# Pseudomonas aeruginosa dTDP-4-dehydrorhamnose reductase (PA14_11250) [A0A0H2ZFV6]

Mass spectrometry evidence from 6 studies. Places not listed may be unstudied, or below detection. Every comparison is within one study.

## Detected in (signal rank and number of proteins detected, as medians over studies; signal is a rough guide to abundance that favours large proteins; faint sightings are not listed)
- pellicle biofilm; rank 960 of 1800 (1 study)
- cultured cells; rank 1400 of 2700 (5 studies, 790 to 1500)

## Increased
- 3 h vs 1 h of growth [Pseudomonas aeruginosa PA14 liquid cultures]: 1.5-fold (n=4)